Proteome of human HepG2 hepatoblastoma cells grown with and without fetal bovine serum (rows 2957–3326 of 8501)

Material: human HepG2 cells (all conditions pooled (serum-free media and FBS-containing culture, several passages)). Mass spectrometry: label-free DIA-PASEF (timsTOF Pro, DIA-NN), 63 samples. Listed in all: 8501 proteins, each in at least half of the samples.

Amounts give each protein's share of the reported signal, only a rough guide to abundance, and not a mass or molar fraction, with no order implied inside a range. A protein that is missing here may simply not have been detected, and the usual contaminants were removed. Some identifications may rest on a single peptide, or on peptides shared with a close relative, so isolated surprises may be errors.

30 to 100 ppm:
AAMP
ABCB10
ABCB6
ABI1
ACAD11
ACOT8
ACOX3
ACSM2B
ACSM3
ADNP
ADO
AGPAT3
AJUBA
AKAP17A
ALAD
ALG9
AMT
ANKFY1
ANKRD17
ANO6
AP1G2
APOO
ARFGAP2
ARFGAP3
ARFGEF2
ARG1
ARHGAP12
ARHGEF10L
ARL15
ARL6IP5
ASCC1
ASMTL
ASRGL1
ATAD2
ATG7
ATPAF1
ATRN
B2M
BACC1
BCKDHA
BCKDK
BDH2
BRD3
C1GALT1C1
C2
CAP2
CBL
CBR3
CBX4
CCDC124
CCDC22
CCDC51
CD2BP2
CDC23
CDK5
CDK9
CEBPB
CFI
CHCHD2
CHD2
CHMP6
CHST13
CLCN7
CLPTM1L
CNNM3
COG8
COMMD4
COPS7B
CSNK1G3
CWF19L1
CYP4F12
DBNL
DCK
DCTN3
DCUN1D1
DDAH2
DDX41
DFFA
DHRS11
DHX37
DHX8
DIP2B
DIS3L2
DMD
DNMT1
DOCK7
DPM3
DPP9
DRAP1
DSC2
DUS3L
EEFSEC
EGFR
EHBP1
EIF2B2
EIF2D
EIPR1
ELOVL1
ELOVL5
EMC6
EMC7
EPHX2
ERLEC1
ESPN
ETFDH
EXOC2
EXOC6B
FAM133B
FAM50A
FBXL20
FERMT1
FN3KRP
FNTA
FNTB
FSAF1
GAK
GATC
GDF15
GIT1
GLYR1
GNAQ
GOLGA5
GPKOW
GRN
GTF2E2
GTF3C3
GTF3C5
GTPBP3
GTPBP6
HCCS
HIGD2A
HPCAL1
HRAS
HSPA12A
HTT
IL1RAP
INF2
INPP1
INTS3
IRF2BP1
IRF2BPL
ISCA2
ISY1
ITCH
ITGA1
KNOP1
KPNA1
KTI12
L2HGDH
LACTB
LAMB2
LARP4
LRBA
LSG1
LSM1
LSM14B
LSR
LYPLAL1
LZTR1
MAD1L1
MAP1B
MAP1LC3B2/MAP1LC3B
MAP1S
MAPK6
MARCHF5
MBOAT7
MBTPS2
MCAM
MCAT
MDC1
MEMO1
MERTK
METTL3
MIPEP
MMTAG2
MPZL1
MRGBP
MRPL30
MRRF
MSMO1
MTA3
MTFP1
MTIF2
NAA10
NAGK
NAT14
NCAPD2
NCAPG
NCAPH
NCBP2
NCK1
NCR3LG1
NDRG1
NDRG2
NDUFAF3
NDUFAF4
NDUFC2
NIT1
NKIRAS2
NKRF
NLRX1
NMD3
NPTN
NR5A1
NSUN5
NT5DC1
NT5DC3
NUDT3
NXN
OGFOD1
OSTF1
P4HA2
PALMD
PAPOLA
PBXIP1
PCBP4
PDXP
PDZD11
PEX11B
PEX14
PFDN4
PHF14
PHF3
PHKB
PHLDA1
PIP4K2C
PLAA
PLD1
PLGRKT
PMVK
PNPLA6
POGZ
POLR1A
POLR1E
POLR1G
POLR2L
POLR3D
POP1
PPAN
PPIE
PPIL3
PPP2R1B
PPP4C
PPP4R2
PRIM2
PROM1
PROS1
PSMB8
PTCD1
PTGR3
PTPA
PTPRK
PUM1
PURB
PWP1
QPCTL
QSOX2
RAB13
RAB3GAP1
RAB8B
RABEPK
RAD23A
RAP2C
RBBP5
RBM12B
RBM26
RBM5
RCC1L
RELA
RHEB
RHOG
RIOX1
RMDN1
RPAP3
RPP30
RRAGA
RRAGC
RRP7A
S100A1
SCAMP1
SCARB2
SCD
SCO1
SCPEP1
SDF2
SEPSECS
SEPTIN10
SERPINA5
SGPP1
SIRT3
SKIC2
SKIC8
SLC37A4
SLC38A10
SLC6A6
SMAP2
SMARCE1
SMG8
SMLR1
SMNDC1
SPAG7
SREK1
SRXN1
SSU72
STEAP3
STRIP1
STUB1
STX12
STX4
STXBP2
SUGP2
SUN2
SURF1
SYAP1
TAOK3
TASOR
TAX1BP3
TBC1D15
TBC1D24
TBL1XR1
THG1L
THOC5
TIMM22
TLE3
TMEM106B
TMEM11
TMEM160
TMEM201
TMLHE
TMT1B
TMX4
TNKS1BP1
TOM1
TRAPPC2L
TRIAP1
TRIP10
TRMT5
TRMT6
TRMT61A
TRMU
TTN
TXN2
UBA3
UBAP2
UBE2D1
UBE2E1
UBLCP1
UBXN1
UBXN7
URB2
USP11
USP15
USP24
USP8
UTP6
VPS45
VPS4B
WASHC5
WDHD1
WDR4
WDR91
WTAP
XAB2
YTHDC1
YTHDF2
YTHDF3
ZC3H15
ZNF362
ZNF512
ZNF638